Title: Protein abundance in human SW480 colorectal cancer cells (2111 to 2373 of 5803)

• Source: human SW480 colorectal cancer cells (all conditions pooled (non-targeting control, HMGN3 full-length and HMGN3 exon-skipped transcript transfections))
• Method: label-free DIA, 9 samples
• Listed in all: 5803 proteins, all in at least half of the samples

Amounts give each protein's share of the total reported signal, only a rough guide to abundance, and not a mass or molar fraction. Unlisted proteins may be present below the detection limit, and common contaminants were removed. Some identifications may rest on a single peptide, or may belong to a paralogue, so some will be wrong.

• Nucleolar complex protein 3 homolog (NOC3L); 73 ppm
• Chloride intracellular channel protein 4 (CLIC4); 73 ppm
• Disks large homolog 4 (DLG4); 73 ppm
• Rab-like protein 6 (RABL6); 73 ppm
• SH3 domain-containing kinase-binding protein 1 (SH3KBP1); 73 ppm
• Protein YIPF6 (YIPF6); 73 ppm
• Dynactin subunit 1 (DCTN1); 73 ppm
• HLA class I histocompatibility antigen, B alpha chain (HLA-B); 73 ppm
• Cyclin-dependent kinase 12 (CDK12); 73 ppm
• Sphingomyelin phosphodiesterase 4 (SMPD4); 73 ppm
• Bromodomain adjacent to zinc finger domain protein 2A (BAZ2A); 73 ppm
• Transformer-2 protein homolog alpha (TRA2A); 73 ppm
• Replication factor C subunit 1 (RFC1); 73 ppm
• Insulin-degrading enzyme (IDE); 73 ppm
• Progranulin (GRN); 73 ppm
• Ribonuclease P protein subunit p30 (RPP30); 73 ppm
• Macrophage-capping protein (CAPG); 73 ppm
• ADP-sugar pyrophosphatase (NUDT5); 72 ppm
• Aspartate aminotransferase, cytoplasmic (GOT1); 72 ppm
• Nuclear respiratory factor 1 (NRF1); 72 ppm
• pre-mRNA 3' end processing protein WDR33 (WDR33); 72 ppm
• Valine--tRNA ligase (VARS1); 72 ppm
• Protein NipSnap homolog 2 (NIPSNAP2); 72 ppm
• MYND-type zinc finger-containing chromatin reader ZMYND8 (ZMYND8); 72 ppm
• C-terminal-binding protein 2 (CTBP2); 72 ppm
• Cullin-3 (CUL3); 72 ppm
• Importin-4 (IPO4); 72 ppm
• Transcription factor SOX-9 (SOX9); 72 ppm
• Telomeric repeat-binding factor 2-interacting protein 1 (TERF2IP); 72 ppm
• TP53-binding protein 1 (TP53BP1); 72 ppm
• Ubiquitin-conjugating enzyme E2 G2 (UBE2G2); 72 ppm
• CCR4-NOT transcription complex subunit 1 (CNOT1); 72 ppm
• Mitotic spindle assembly checkpoint protein MAD2A (MAD2L1); 72 ppm
• Zinc finger protein 512 (ZNF512); 72 ppm
• Ethylmalonyl-CoA decarboxylase (ECHDC1); 72 ppm
• [Pyruvate dehydrogenase [acetyl-transferring]]-phosphatase 1, mitochondrial (PDP1); 71 ppm
• U3 small nucleolar RNA-associated protein NOL7 (NOL7); 71 ppm
• Conserved oligomeric Golgi complex subunit 5 (COG5); 71 ppm
• Procollagen-lysine,2-oxoglutarate 5-dioxygenase 1 (PLOD1); 71 ppm
• Pleiotropic regulator 1 (PLRG1); 71 ppm
• Acetyl-CoA acetyltransferase, cytosolic (ACAT2); 71 ppm
• Palmitoyltransferase ZDHHC20 (ZDHHC20); 71 ppm
• Endonuclease domain-containing 1 protein (ENDOD1); 71 ppm
• Ribonuclease H2 subunit C (RNASEH2C); 71 ppm
• Specifically androgen-regulated gene protein (SARG); 71 ppm
• GPALPP motifs-containing protein 1 (GPALPP1); 71 ppm
• Peroxisomal membrane protein PEX14 (PEX14); 71 ppm
• Pyridoxal-dependent decarboxylase domain-containing protein 1 (PDXDC1); 71 ppm
• Transcriptional coactivator YAP1 (YAP1); 71 ppm
• V-type proton ATPase subunit d 1 (ATP6V0D1); 71 ppm
• Negative elongation factor A (NELFA); 71 ppm
• DNA fragmentation factor subunit alpha (DFFA); 71 ppm
• Dystroglycan 1 (DAG1); 71 ppm
• Protein O-GlcNAcase (OGA); 71 ppm
• Stalled ribosome sensor GCN1 (GCN1); 71 ppm
• Amyloid beta precursor like protein 2 (APLP2); 70 ppm
• V-type proton ATPase subunit C 1 (ATP6V1C1); 70 ppm
• DNA-directed RNA polymerase I subunit RPA49 (POLR1E); 70 ppm
• MICOS complex subunit MIC13 (MICOS13); 70 ppm
• Ubiquitin-conjugating enzyme E2 L3 (UBE2L3); 70 ppm
• Thioredoxin-related transmembrane protein 2 (TMX2); 70 ppm
• Cytokine-like nuclear factor N-PAC (GLYR1); 70 ppm
• GPI-anchor transamidase component GPAA1 (GPAA1); 70 ppm
• Pericentriolar material 1 protein (PCM1); 70 ppm
• Splicing regulatory glutamine/lysine-rich protein 1 (SREK1); 70 ppm
• Golgi integral membrane protein 4 (GOLIM4); 70 ppm
• Dynein light chain roadblock-type 1 (DYNLRB1); 70 ppm
• ADP-ribosylation factor-like protein 6-interacting protein 6 (ARL6IP6); 70 ppm
• Protein transport protein Sec23A (SEC23A); 70 ppm
• Double-strand break repair protein MRE11 (MRE11); 70 ppm
• Msx2-interacting protein (SPEN); 70 ppm
• Zinc finger protein 385A (ZNF385A); 70 ppm
• SAP30-binding protein (SAP30BP); 70 ppm
• Cytoplasmic dynein 1 light intermediate chain 1 (DYNC1LI1); 70 ppm
• Protein max (MAX); 70 ppm
• ATPase family AAA domain-containing protein 3B (ATAD3B); 70 ppm
• Peptidyl-prolyl cis-trans isomerase D (PPID); 69 ppm
• Golgin subfamily B member 1 (GOLGB1); 69 ppm
• Receptor-type tyrosine-protein phosphatase eta (PTPRJ); 69 ppm
• Hydroxyacylglutathione hydrolase, mitochondrial (HAGH); 69 ppm
• DnaJ homolog subfamily B member 12 (DNAJB12); 69 ppm
• Zinc finger C3HC-type protein 1 (ZC3HC1); 69 ppm
• Exportin-7 (XPO7); 69 ppm
• V-type proton ATPase 116 kDa subunit a 1 (ATP6V0A1); 69 ppm
• Cytoplasmic dynein 1 light intermediate chain 2 (DYNC1LI2); 69 ppm
• Heat shock 70 kDa protein 4L (HSPA4L); 69 ppm
• Transducin beta-like protein 2 (TBL2); 69 ppm
• Mechanosensitive cation channel TMEM63A (TMEM63A); 69 ppm
• Serine/threonine-protein phosphatase 1 regulatory subunit 10 (PPP1R10); 69 ppm
• Glutamate-rich WD repeat-containing protein 1 (GRWD1); 69 ppm
• AT-rich interactive domain-containing protein 3A (ARID3A); 69 ppm
• Bromodomain-containing protein 2 (BRD2); 69 ppm
• UDP-N-acetylglucosamine--peptide N-acetylglucosaminyltransferase 110 kDa subunit (OGT); 69 ppm
• A-kinase anchor protein 1, mitochondrial (AKAP1); 69 ppm
• Protein canopy homolog 4 (CNPY4); 69 ppm
• Regulator of G-protein signaling 19 (RGS19); 69 ppm
• 18S rRNA (guanine-N(7))-methyltransferase (BUD23); 69 ppm
• Microtubule-associated protein 1B (MAP1B); 69 ppm
• Histone deacetylase complex subunit SAP130 (SAP130); 68 ppm
• Sortilin (SORT1); 68 ppm
• General transcription factor 3C polypeptide 3 (GTF3C3); 68 ppm
• Exosome complex component RRP43 (EXOSC8); 68 ppm
• Proteasome adapter and scaffold protein ECM29 (ECPAS); 68 ppm
• BET1 homolog (BET1); 68 ppm
• Helicase MOV-10 (MOV10); 68 ppm
• Desmoglein-2 (DSG2); 68 ppm
• Nicastrin (NCSTN); 68 ppm
• Protein FAM98B (FAM98B); 68 ppm
• KH domain-containing, RNA-binding, signal transduction-associated protein 3 (KHDRBS3); 68 ppm
• E3 ubiquitin-protein ligase BRE1A (RNF20); 68 ppm
• Metal transporter CNNM3 (CNNM3); 68 ppm
• Anamorsin (CIAPIN1); 68 ppm
• Melanotransferrin (MELTF); 68 ppm
• RNA-binding motif protein, X-linked 2 (RBMX2); 68 ppm
• SWI/SNF-related matrix-associated actin-dependent regulator of chromatin subfamily D member 2 (SMARCD2); 68 ppm
• Solute carrier family 12 member 7 (SLC12A7); 68 ppm
• Serine/threonine-protein phosphatase 4 regulatory subunit 2 (PPP4R2); 68 ppm
• Basal cell adhesion molecule (BCAM); 68 ppm
• Methyl-CpG-binding domain protein 3 (MBD3); 67 ppm
• dCTP pyrophosphatase 1 (DCTPP1); 67 ppm
• Syntaxin-8 (STX8); 67 ppm
• Protein MIX23 (MIX23); 67 ppm
• Coatomer subunit gamma-2 (COPG2); 67 ppm
• Peroxiredoxin-4 (PRDX4); 67 ppm
• ATP-dependent DNA helicase Q5 (RECQL5); 67 ppm
• Kallikrein-6 (KLK6); 67 ppm
• HCLS1-associated protein X-1 (HAX1); 67 ppm
• Protein transport protein Sec31A (SEC31A); 67 ppm
• Transmembrane protein 160 (TMEM160); 67 ppm
• Testis-expressed protein 264 (TEX264); 67 ppm
• Radixin (RDX); 67 ppm
• Vacuolar protein sorting-associated protein 45 (VPS45); 67 ppm
• Syntaxin-6 (STX6); 67 ppm
• Inosine-5'-monophosphate dehydrogenase 1 (IMPDH1); 67 ppm
• Large ribosomal subunit protein bL9m (MRPL9); 67 ppm
• Diacylglycerol lipase-beta (DAGLB); 67 ppm
• Claudin-4 (CLDN4); 67 ppm
• ER membrane protein complex subunit 6 (EMC6); 67 ppm
• Carboxypeptidase D (CPD); 66 ppm
• Vesicle transport protein USE1 (USE1); 66 ppm
• SRSF protein kinase 2 (SRPK2); 66 ppm
• Guanine nucleotide-binding protein subunit alpha-13 (GNA13); 66 ppm
• Ras-related protein R-Ras2 (RRAS2); 66 ppm
• Lysine-specific histone demethylase 1A (KDM1A); 66 ppm
• NADP-dependent malic enzyme (ME1); 66 ppm
• Septin-10 (SEPTIN10); 66 ppm
• AP-1 complex subunit mu-1 (AP1M1); 66 ppm
• RNA demethylase ALKBH5 (ALKBH5); 66 ppm
• Protein kinase C and casein kinase substrate in neurons protein 2 (PACSIN2); 66 ppm
• Glutaredoxin-1 (GLRX); 66 ppm
• Proteasome subunit beta type-5 (PSMB5); 66 ppm
• Sorting nexin-1 (SNX1); 66 ppm
• tRNA (adenine(58)-N(1))-methyltransferase non-catalytic subunit TRM6 (TRMT6); 66 ppm
• Leucine-rich repeat and WD repeat-containing protein 1 (LRWD1); 66 ppm
• BRCA2 and CDKN1A-interacting protein (BCCIP); 66 ppm
• Leucine-rich repeat flightless-interacting protein 1 (LRRFIP1); 66 ppm
• Heterogeneous nuclear ribonucleoprotein H2 (HNRNPH2); 65 ppm
• Dehydrogenase/reductase SDR family member 7 (DHRS7); 65 ppm
• MICOS complex subunit MIC27 (APOOL); 65 ppm
• ATP-dependent 6-phosphofructokinase, liver type (PFKL); 65 ppm
• Aflatoxin B1 aldehyde reductase member 2 (AKR7A2); 65 ppm
• Periphilin-1 (PPHLN1); 65 ppm
• Caspase-3 (CASP3); 65 ppm
• Protein wntless homolog (WLS); 65 ppm
• Mitochondrial import inner membrane translocase subunit Tim22 (TIMM22); 65 ppm
• COP9 signalosome complex subunit 1 (GPS1); 65 ppm
• Enoyl-[acyl-carrier-protein] reductase, mitochondrial (MECR); 65 ppm
• E3 ubiquitin-protein ligase BRE1B (RNF40); 65 ppm
• Rho guanine nucleotide exchange factor 1 (ARHGEF1); 65 ppm
• DNA-directed RNA polymerase II subunit RPB2 (POLR2B); 65 ppm
• Very-long-chain (3R)-3-hydroxyacyl-CoA dehydratase 3 (HACD3); 65 ppm
• cAMP-dependent protein kinase type I-alpha regulatory subunit (PRKAR1A); 65 ppm
• Protein SDA1 homolog (SDAD1); 65 ppm
• G protein-activated inward rectifier potassium channel 4 (KCNJ5); 65 ppm
• Spermidine synthase (SRM); 65 ppm
• Mediator of RNA polymerase II transcription subunit 17 (MED17); 65 ppm
• Nucleolar and spindle-associated protein 1 (NUSAP1); 65 ppm
• BUD13 homolog (BUD13); 65 ppm
• Vesicle transport protein SFT2B (SFT2D2); 64 ppm
• MAP7 domain-containing protein 2 (MAP7D2); 64 ppm
• E3 ubiquitin-protein ligase synoviolin (SYVN1); 64 ppm
• Destrin (DSTN); 64 ppm
• Integrin alpha-V (ITGAV); 64 ppm
• Protein SCO2 homolog, mitochondrial (SCO2); 64 ppm
• Regulator of microtubule dynamics protein 3 (RMDN3); 64 ppm
• Pre-mRNA-splicing factor 38A (PRPF38A); 64 ppm
• Protein HTATIP2 (HTATIP2); 64 ppm
• Serine palmitoyltransferase 2 (SPTLC2); 64 ppm
• DNA mismatch repair protein Mlh1 (MLH1); 64 ppm
• Thioredoxin-related transmembrane protein 4 (TMX4); 64 ppm
• Twinfilin-2 (TWF2); 64 ppm
• Nucleosome assembly protein 1-like 1 (NAP1L1); 64 ppm
• WW domain-binding protein 2 (WBP2); 64 ppm
• Discoidin, CUB and LCCL domain-containing protein 2 (DCBLD2); 64 ppm
• Small ribosomal subunit protein uS17m (MRPS17); 64 ppm
• Pterin-4-alpha-carbinolamine dehydratase 2 (PCBD2); 64 ppm
• Protein AATF (AATF); 64 ppm
• Adenylate kinase isoenzyme 1 (AK1); 64 ppm
• Syntaxin-17 (STX17); 64 ppm
• Histone-arginine methyltransferase CARM1 (CARM1); 64 ppm
• NADH dehydrogenase [ubiquinone] 1 alpha subcomplex subunit 11 (NDUFA11); 64 ppm
• Presequence protease, mitochondrial (PITRM1); 64 ppm
• Small subunit processome component 20 homolog (UTP20); 64 ppm
• Proteasome subunit beta type-4 (PSMB4); 64 ppm
• ATP-dependent 6-phosphofructokinase, muscle type (PFKM); 64 ppm
• Mitotic spindle assembly checkpoint protein MAD1 (MAD1L1); 63 ppm
• Afadin (AFDN); 63 ppm
• Thyroid transcription factor 1-associated protein 26 (CCDC59); 63 ppm
• Ubiquitin-fold modifier 1 (UFM1); 63 ppm
• U4/U6 small nuclear ribonucleoprotein Prp4 (PRPF4); 63 ppm
• CUX1; 63 ppm
• NADH dehydrogenase [ubiquinone] 1 beta subcomplex subunit 7 (NDUFB7); 63 ppm
• Protein CMSS1 (CMSS1); 63 ppm
• Apolipoprotein L2 (APOL2); 63 ppm
• Lymphoid-specific helicase (HELLS); 63 ppm
• Nesprin-3 (SYNE3); 63 ppm
• Splicing factor, arginine/serine-rich 19 (SCAF1); 63 ppm
• FMR1-interacting protein NUFIP2 (NUFIP2); 63 ppm
• Oxysterol-binding protein-related protein 3 (OSBPL3); 63 ppm
• Small ribosomal subunit protein mS35 (MRPS35); 63 ppm
• SPATS2-like protein (SPATS2L); 63 ppm
• Phospholipase A-2-activating protein (PLAA); 63 ppm
• Probable ATP-dependent RNA helicase DDX10 (DDX10); 63 ppm
• Nucleoporin SEH1 (SEH1L); 63 ppm
• Polymerase delta-interacting protein 2 (POLDIP2); 63 ppm
• Ubiquitin-conjugating enzyme E2 Z (UBE2Z); 63 ppm
• GDH/6PGL endoplasmic bifunctional protein (H6PD); 63 ppm
• GTP-binding protein 10 (GTPBP10); 63 ppm
• COP9 signalosome complex subunit 8 (COPS8); 63 ppm
• Translation initiation factor IF-2, mitochondrial (MTIF2); 63 ppm
• Tubulin--tyrosine ligase-like protein 12 (TTLL12); 63 ppm
• Mitochondrial genome maintenance exonuclease 1 (MGME1); 63 ppm
• Pogo transposable element with ZNF domain (POGZ); 63 ppm
• DNA ligase 1 (LIG1); 62 ppm
• Leucyl-cystinyl aminopeptidase (LNPEP); 62 ppm
• UPF0488 protein C8orf33 (C8orf33); 62 ppm
• Insulin-like growth factor-binding protein 3 (IGFBP3); 62 ppm
• Aminoacyl tRNA synthase complex-interacting multifunctional protein 2 (AIMP2); 62 ppm
• Thioredoxin reductase-like selenoprotein T (SELENOT); 62 ppm
• Dehydrogenase/reductase SDR family member 7B (DHRS7B); 62 ppm
• Actin filament-associated protein 1-like 2 (AFAP1L2); 62 ppm
• Telomerase RNA component interacting RNase (TRIR); 62 ppm
• Ribosome biogenesis protein BMS1 homolog (BMS1); 62 ppm
• Thyroid receptor-interacting protein 6 (TRIP6); 62 ppm
• EKC/KEOPS complex subunit LAGE3 (LAGE3); 62 ppm
• Transmembrane protein 70, mitochondrial (TMEM70); 62 ppm
• DnaJ homolog subfamily C member 2 (DNAJC2); 62 ppm
• Chaperone Ric-8A (RIC8A); 62 ppm
• Ensconsin (MAP7); 62 ppm
• Toll-interacting protein (TOLLIP); 62 ppm
• NEDD8-activating enzyme E1 catalytic subunit (UBA3); 62 ppm
• Ras-related protein Rab-35 (RAB35); 62 ppm
• Retinoblastoma-binding protein 5 (RBBP5); 62 ppm
• Proteasome subunit beta type-2 (PSMB2); 62 ppm
• ATP-dependent 6-phosphofructokinase, platelet type (PFKP); 61 ppm
• FYVE and coiled-coil domain-containing protein 1 (FYCO1); 61 ppm
• p21-activated protein kinase-interacting protein 1 (PAK1IP1); 61 ppm
• Single Ig IL-1-related receptor (SIGIRR); 61 ppm
• Leukocyte surface antigen CD47 (CD47); 61 ppm
• Pseudouridylate synthase 1 homolog (PUS1); 61 ppm
• Mitogen-activated protein kinase 1 (MAPK1); 61 ppm
• 60S ribosome subunit biogenesis protein NIP7 homolog (NIP7); 61 ppm
• SPRY domain-containing protein 7 (SPRYD7); 61 ppm